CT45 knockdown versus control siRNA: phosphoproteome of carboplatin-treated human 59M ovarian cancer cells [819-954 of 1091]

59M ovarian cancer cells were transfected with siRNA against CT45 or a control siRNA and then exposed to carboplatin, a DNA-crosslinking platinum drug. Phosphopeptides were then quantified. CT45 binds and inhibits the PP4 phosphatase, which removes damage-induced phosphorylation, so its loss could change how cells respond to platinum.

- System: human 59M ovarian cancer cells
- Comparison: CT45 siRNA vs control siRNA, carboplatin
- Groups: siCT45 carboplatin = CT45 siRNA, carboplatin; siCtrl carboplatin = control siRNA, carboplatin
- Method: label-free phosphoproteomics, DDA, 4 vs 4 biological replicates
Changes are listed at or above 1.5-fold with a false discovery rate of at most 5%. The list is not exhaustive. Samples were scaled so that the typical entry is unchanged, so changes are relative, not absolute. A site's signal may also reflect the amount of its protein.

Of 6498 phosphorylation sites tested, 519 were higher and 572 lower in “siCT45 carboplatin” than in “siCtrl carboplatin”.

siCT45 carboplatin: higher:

| gene | site | accession | description | factor | consistent replicates | q |
| --- | --- | --- | --- | --- | --- | --- |
| PHLDB2 | S71 | Q86SQ0 | Pleckstrin homology-like domain family B member 2 | 1.8-fold | 4/4 | 0.01 |
| NAV3 | S1186 | Q8IVL0 | Neuron navigator 3 | 1.8-fold | 4/4 | 0.02 |
| FAM118B | S9 | Q9BPY3 | Protein FAM118B | 1.8-fold | 3/3 | 0.02 |
| LMNB1 | T20 and/or S23 | P20700 | Lamin-B1 | 1.8-fold | 4/4 | 0.01 |
| SNIP1 | S54 | Q8TAD8 | Smad nuclear-interacting protein 1 | 1.8-fold | 4/4 | 0.02 |
| SRRM1 | S452 | Q8IYB3 | Serine/arginine repetitive matrix protein 1 | 1.8-fold | 4/4 | 0.02 |
| UFD1 | S247 | Q92890 | Ubiquitin recognition factor in ER-associated degradation protein 1 | 1.8-fold | 4/4 | 0.02 |
| UFD1 | S245 | Q92890 | Ubiquitin recognition factor in ER-associated degradation protein 1 | 1.8-fold | 4/4 | 0.02 |
| FCHO2 | S488 | Q0JRZ9 | F-BAR domain only protein 2 | 1.8-fold | 4/4 | 0.02 |
| FCHO2 | S496 | Q0JRZ9 | F-BAR domain only protein 2 | 1.8-fold | 4/4 | 0.02 |
| SRRM2 | S353 | Q9UQ35 | Serine/arginine repetitive matrix protein 2 | 1.8-fold | 4/4 | 0.04 |
| STXBP5 | S785 | Q5T5C0 | Syntaxin-binding protein 5 | 1.8-fold | 4/4 | 0.01 |
| MAP7D1 | S544 | Q3KQU3 | MAP7 domain-containing protein 1 | 1.8-fold | 4/4 | 0.005 |
| SRRM2 | S351 | Q9UQ35 | Serine/arginine repetitive matrix protein 2 | 1.8-fold | 4/4 | 0.04 |
| BCL7C | T118 | Q8WUZ0 | B-cell CLL/lymphoma 7 protein family member C | 1.8-fold | 3/3 | 0.03 |
| TGOLN2 | S71 | O43493 | Trans-Golgi network integral membrane protein 2 | 1.8-fold | 4/4 | 0.01 |
| NHSL3 | S409 | Q9P206 | NHS-like protein 3 | 1.8-fold | 4/4 | 0.04 |
| DSG2 | S700 | Q14126 | Desmoglein-2 | 1.8-fold | 4/4 | 0.02 |
| PKP2 | S151 | Q99959 | Plakophilin-2 | 1.8-fold | 4/4 | 0.04 |
| PKP2 | S155 | Q99959 | Plakophilin-2 | 1.8-fold | 4/4 | 0.04 |
| SRRM1 | S638 | Q8IYB3 | Serine/arginine repetitive matrix protein 1 | 1.8-fold | 3/3 | 0.02 |
| ZC3H4 | S1108 | Q9UPT8 | Zinc finger CCCH domain-containing protein 4 | 1.8-fold | 4/4 | 0.01 |
| MAP1A | S899 | P78559 | Microtubule-associated protein 1A | 1.8-fold | 3/3 | 0.05 |
| COBLL1 | S438 and/or S441 | Q53SF7 | Cordon-bleu protein-like 1 | 1.8-fold | 4/4 | 0.02 |
| DZIP3 | S1107 | Q86Y13 | E3 ubiquitin-protein ligase DZIP3 | 1.8-fold | 3/3 | 0.05 |
| PCYT1A | S347 | P49585 | Choline-phosphate cytidylyltransferase A | 1.8-fold | 4/4 | 0.02 |
| SRRM2 | S2694 | Q9UQ35 | Serine/arginine repetitive matrix protein 2 | 1.8-fold | 4/4 | 0.01 |
| NDRG1 | S336 | Q92597 | Protein NDRG1 | 1.8-fold | 4/4 | 0.02 |
| STXBP5 | S782 | Q5T5C0 | Syntaxin-binding protein 5 | 1.7-fold | 4/4 | 0.01 |
| BLTP3A | S1103 | Q6BDS2 | Bridge-like lipid transfer protein family member 3A | 1.7-fold | 4/4 | 0.01 |
| DLG5 | S1000 | Q8TDM6 | Disks large homolog 5 | 1.7-fold | 4/4 | 0.02 |
| SRRM2 | S2692 | Q9UQ35 | Serine/arginine repetitive matrix protein 2 | 1.7-fold | 4/4 | 0.01 |
| INF2 | S1149 | Q27J81 | Inverted formin-2 | 1.7-fold | 4/4 | 0.02 |
| SRPK2 | S494 and/or S497 | P78362 | SRSF protein kinase 2 | 1.7-fold | 4/4 | 0.02 |
| RSL1D1 | T423 | O76021 | Ribosomal L1 domain-containing protein 1 | 1.7-fold | 4/4 | 0.04 |
| IRF2BPL | S662 | Q9H1B7 | Probable E3 ubiquitin-protein ligase IRF2BPL | 1.7-fold | 4/4 | 0.03 |
| RPS6 | S240 | P62753 | Small ribosomal subunit protein eS6 | 1.7-fold | 4/4 | 0.02 |
| MAGED2 | S2 | Q9UNF1 | Melanoma-associated antigen D2 | 1.7-fold | 4/4 | 0.01 |
| SRRM1 | S791 and/or T793 | Q8IYB3 | Serine/arginine repetitive matrix protein 1 | 1.7-fold | 4/4 | 0.03 |
| NECTIN3 | S469 | Q9NQS3 | Nectin-3 | 1.7-fold | 4/4 | 0.02 |
| NECTIN3 | S465 | Q9NQS3 | Nectin-3 | 1.7-fold | 4/4 | 0.02 |
| JMJD1C | S317 | Q15652 | Probable JmjC domain-containing histone demethylation protein 2C | 1.7-fold | 4/4 | 0.02 |
| CGNL1 | S198 and/or S202 | Q0VF96 | Cingulin-like protein 1 | 1.7-fold | 4/4 | 0.04 |
| SMCR8 | S498 | Q8TEV9 | Guanine nucleotide exchange protein SMCR8 | 1.7-fold | 4/4 | 0.04 |
| SQSTM1 | S275 | Q13501 | Sequestosome-1 | 1.7-fold | 4/4 | 0.05 |
| DKC1 | S455 | O60832 | H/ACA ribonucleoprotein complex subunit DKC1 | 1.7-fold | 4/4 | 0.03 |
| PPP1R3D | S74 | O95685 | Protein phosphatase 1 regulatory subunit 3D | 1.7-fold | 3/3 | 0.05 |
| VIM | S51 | P08670 | Vimentin | 1.7-fold | 4/4 | 0.03 |
| PPP2R5A | S41 | Q15172 | Serine/threonine-protein phosphatase 2A 56 kDa regulatory subunit alpha isoform | 1.7-fold | 4/4 | 0.03 |
| TRA2B | S16 | P62995 | Transformer-2 protein homolog beta | 1.7-fold | 4/4 | 0.03 |
| TRA2B | S14 | P62995 | Transformer-2 protein homolog beta | 1.7-fold | 4/4 | 0.03 |
| CADPS2 | S58 | Q86UW7 | Calcium-dependent secretion activator 2 | 1.7-fold | 4/4 | 0.03 |
| SZRD1 | S37 | Q7Z422 | SUZ RNA-binding domain-containing | 1.7-fold | 3/3 | 0.05 |
| UBAP2L | S439 | Q14157 | Ubiquitin-associated protein 2-like | 1.7-fold | 4/4 | 0.03 |
| VPS50 | S494 | Q96JG6 | Syndetin | 1.7-fold | 4/4 | 0.02 |
| NDRG1 | S333 | Q92597 | Protein NDRG1 | 1.7-fold | 4/4 | 0.03 |
| SRRM2 | S1822 | Q9UQ35 | Serine/arginine repetitive matrix protein 2 | 1.7-fold | 4/4 | 0.05 |
| FNBP1L | S505 | Q5T0N5 | Formin-binding protein 1-like | 1.7-fold | 3/3 | 0.04 |
| STX7 | S126 | O15400 | Syntaxin-7 | 1.7-fold | 4/4 | 0.03 |
| SRRM2 | S857 | Q9UQ35 | Serine/arginine repetitive matrix protein 2 | 1.7-fold | 4/4 | 0.05 |
| CARMIL1 | S1288 | Q5VZK9 | F-actin-uncapping protein LRRC16A | 1.7-fold | 4/4 | 0.03 |
| SUPT6H | T1539 | Q7KZ85 | Transcription elongation factor SPT6 | 1.7-fold | 4/4 | 0.05 |
| DDX41 | S68 | Q9UJV9 | Probable ATP-dependent RNA helicase DDX41 | 1.7-fold | 3/3 | 0.04 |
| MPRIP | S292 | Q6WCQ1 | Myosin phosphatase Rho-interacting protein | 1.7-fold | 4/4 | 0.05 |
| TECPR2 | S448 and/or S449 | O15040 | Tectonin beta-propeller repeat-containing protein 2 | 1.7-fold | 4/4 | 0.03 |
| PATL1 | S184 | Q86TB9 | Protein PAT1 homolog 1 | 1.7-fold | 4/4 | 0.04 |
| SRRM1 | S549 and/or S551 | Q8IYB3 | Serine/arginine repetitive matrix protein 1 | 1.7-fold | 4/4 | 0.05 |
| TNS1 | S1223 | Q9HBL0 | Tensin-1 | 1.7-fold | 4/4 | 0.03 |

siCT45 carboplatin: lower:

| gene | residue | protein id | name | factor | consistent replicates | q |
| --- | --- | --- | --- | --- | --- | --- |
| VAPB | S156 | O95292 | Vesicle-associated membrane protein-associated protein B/C | 1.8-fold | 4/4 | 0.04 |
| LIMA1 | S369 | Q9UHB6 | LIM domain and actin-binding protein 1 | 1.8-fold | 4/4 | 0.03 |
| PRP4K | S277 | Q13523 | Serine/threonine-protein kinase PRP4 homolog | 1.8-fold | 4/4 | 0.02 |
| MYEF2 | S17 | Q9P2K5 | Myelin expression factor 2 | 1.8-fold | 3/3 | 0.04 |
| BCKDK | S31 | O14874 | Branched-chain alpha-ketoacid dehydrogenase kinase | 1.8-fold | 3/3 | 0.03 |
| USP24 | S2047 | Q9UPU5 | Ubiquitin carboxyl-terminal hydrolase 24 | 1.8-fold | 4/4 | 0.02 |
| SFSWAP | S604 | Q12872 | Splicing factor, suppressor of white-apricot homolog | 1.8-fold | 4/4 | 0.02 |
| RBM26 | S518 | Q5T8P6 | RNA-binding protein 26 | 1.8-fold | 4/4 | 0.02 |
| FHOD1 | S367 | Q9Y613 | FH1/FH2 domain-containing protein 1 | 1.8-fold | 4/4 | 0.02 |
| DBNL | S275 | Q9UJU6 | Drebrin-like protein | 1.8-fold | 4/4 | 0.03 |
| STIM1 | S575 | Q13586 | Stromal interaction molecule 1 | 1.8-fold | 4/4 | 0.01 |
| RBM39 | S136 | Q14498 | RNA-binding protein 39 | 1.7-fold | 4/4 | 0.02 |
| NCOA7 | S211 | Q8NI08 | Nuclear receptor coactivator 7 | 1.7-fold | 4/4 | 0.03 |
| TFIP11 | S98 | Q9UBB9 | Tuftelin-interacting protein 11 | 1.7-fold | 3/3 | 0.04 |
| PCNX3 | S287 | Q9H6A9 | Pecanex-like protein 3 | 1.7-fold | 4/4 | 0.04 |
| MED1 | S1401 | Q15648 | Mediator of RNA polymerase II transcription subunit 1 | 1.7-fold | 4/4 | 0.03 |
| ERBIN | S852 | Q96RT1 | Erbin | 1.7-fold | 4/4 | 0.02 |
| KHDRBS1 | S20 | Q07666 | KH domain-containing, RNA-binding, signal transduction-associated protein 1 | 1.7-fold | 4/4 | 0.04 |
| PPP1R12C | S427 | Q9BZL4 | Protein phosphatase 1 regulatory subunit 12C | 1.7-fold | 4/4 | 0.04 |
| PAK4 | S148 | O96013 | Serine/threonine-protein kinase PAK 4 | 1.7-fold | 4/4 | 0.02 |
| RB1CC1 | S653 | Q8TDY2 | RB1-inducible coiled-coil protein 1 | 1.7-fold | 4/4 | 0.04 |
| FMNL3 | S174 | Q8IVF7 | Formin-like protein 3 | 1.7-fold | 3/3 | 0.03 |
| DDX54 | S782 | Q8TDD1 | ATP-dependent RNA helicase DDX54 | 1.7-fold | 4/4 | 0.02 |
| MAP7D1 | S410 | Q3KQU3 | MAP7 domain-containing protein 1 | 1.7-fold | 4/4 | 0.03 |
| KRT19 | S35 | P08727 | Keratin, type I cytoskeletal 19 | 1.7-fold | 4/4 | 0.01 |
| LMNA | S616 | P02545 | Prelamin-A/C | 1.7-fold | 4/4 | 0.02 |
| TJAP1 | S545 | Q5JTD0 | Tight junction-associated protein 1 | 1.7-fold | 4/4 | 0.02 |
| WDR44 | S50 | Q5JSH3 | WD repeat-containing protein 44 | 1.7-fold | 3/3 | 0.04 |
| RAB11FIP5 | S307 | Q9BXF6 | Rab11 family-interacting protein 5 | 1.7-fold | 3/3 | 0.02 |
| MPRIP | S993 | Q6WCQ1 | Myosin phosphatase Rho-interacting protein | 1.7-fold | 4/4 | 0.02 |
| ARHGEF40 | T371 | Q8TER5 | Rho guanine nucleotide exchange factor 40 | 1.7-fold | 4/4 | 0.05 |
| PHLDB2 | S489 | Q86SQ0 | Pleckstrin homology-like domain family B member 2 | 1.7-fold | 4/4 | 0.02 |
| SH3BP2 | S225 | P78314 | SH3 domain-binding protein 2 | 1.7-fold | 3/3 | 0.04 |
| CPSF7 | T203 | Q8N684 | Cleavage and polyadenylation specificity factor subunit 7 | 1.7-fold | 4/4 | 0.03 |
| CPD | T1368 | O75976 | Carboxypeptidase D | 1.7-fold | 4/4 | 0.01 |
| CPD | T1370 | O75976 | Carboxypeptidase D | 1.7-fold | 4/4 | 0.01 |
| RPRD1B | S134 | Q9NQG5 | Regulation of nuclear pre-mRNA domain-containing protein 1B | 1.7-fold | 3/3 | 0.05 |
| TLE3 | S203 | Q04726 | Transducin-like enhancer protein 3 | 1.7-fold | 4/4 | 0.03 |
| C17orf75 | S18 | Q9HAS0 | Protein Njmu-R1 | 1.7-fold | 4/4 | 0.05 |
| TRPS1 | S1066 | Q9UHF7 | Zinc finger transcription factor Trps1 | 1.7-fold | 4/4 | 0.02 |
| GPATCH8 | S1035 | Q9UKJ3 | G patch domain-containing protein 8 | 1.7-fold | 4/4 | 0.04 |
| KLC4 | S590 | Q9NSK0 | Kinesin light chain 4 | 1.7-fold | 4/4 | 0.03 |
| TOR1AIP1 | T220 | Q5JTV8 | Torsin-1A-interacting protein 1 | 1.7-fold | 4/4 | 0.04 |
| RETREG3 | S320 | Q86VR2 | Reticulophagy regulator 3 | 1.7-fold | 4/4 | 0.009 |
| PPIG | S716 and/or S717 | Q13427 | Peptidyl-prolyl cis-trans isomerase G | 1.7-fold | 4/4 | 0.03 |
| TBC1D9B | S435 | Q66K14 | TBC1 domain family member 9B | 1.7-fold | 4/4 | 0.01 |
| DOCK5 | S1766 | Q9H7D0 | Dedicator of cytokinesis protein 5 | 1.7-fold | 4/4 | 0.04 |
| KRI1 | S136 | Q8N9T8 | Protein KRI1 homolog | 1.7-fold | 4/4 | 0.03 |
| FOXK1 | S101 | P85037 | Forkhead box protein K1 | 1.7-fold | 4/4 | 0.04 |
| HECW2 | S1042 | Q9P2P5 | E3 ubiquitin-protein ligase HECW2 | 1.7-fold | 4/4 | 0.03 |
| KHDC4 | S571 and/or S572 | Q7Z7F0 | KH homology domain-containing protein 4 | 1.7-fold | 4/4 | 0.03 |
| TJP2 | S394 | Q9UDY2 | Tight junction protein 2 | 1.7-fold | 3/3 | 0.04 |
| TJP2 | S398 | Q9UDY2 | Tight junction protein 2 | 1.7-fold | 3/3 | 0.04 |
| CAMSAP2 | S464 | Q08AD1 | Calmodulin-regulated spectrin-associated protein 2 | 1.7-fold | 4/4 | 0.03 |
| CLASP2 | S370 | O75122 | CLIP-associating protein 2 | 1.7-fold | 4/4 | 0.02 |
| BPTF | S2471 | Q12830 | Nucleosome-remodeling factor subunit BPTF | 1.7-fold | 4/4 | 0.02 |
| ARHGEF2 | S163 | Q92974 | Rho guanine nucleotide exchange factor 2 | 1.7-fold | 4/4 | 0.05 |
| AHNAK | S5448 | Q09666 | Neuroblast differentiation-associated protein AHNAK | 1.7-fold | 3/3 | 0.04 |
| DVL3 | S125 | Q92997 | Segment polarity protein dishevelled homolog DVL-3 | 1.7-fold | 4/4 | 0.03 |
| MTFR1L | S103 | Q9H019 | Mitochondrial fission regulator 1-like | 1.7-fold | 4/4 | 0.007 |
| WRNIP1 | S65 | Q96S55 | ATPase WRNIP1 | 1.7-fold | 4/4 | 0.02 |
| THRAP3 | S698 | Q9Y2W1 | Thyroid hormone receptor-associated protein 3 | 1.7-fold | 4/4 | 0.04 |
| CBARP | S299 | Q8N350 | Voltage-dependent calcium channel beta subunit-associated regulatory protein | 1.7-fold | 4/4 | 0.04 |
| MPHOSPH8 | S51 | Q99549 | M-phase phosphoprotein 8 | 1.7-fold | 4/4 | 0.02 |
| RRM2 | S20 | P31350 | Ribonucleoside-diphosphate reductase subunit M2 | 1.7-fold | 4/4 | 0.04 |
| MFF | S157 | Q9GZY8 | Mitochondrial fission factor | 1.7-fold | 4/4 | 0.05 |
| KLC2 | S151 | Q9H0B6 | Kinesin light chain 2 | 1.6-fold | 4/4 | 0.05 |
| TUSC1 | S150 | Q2TAM9 | Tumor suppressor candidate gene 1 protein | 1.6-fold | 4/4 | 0.05 |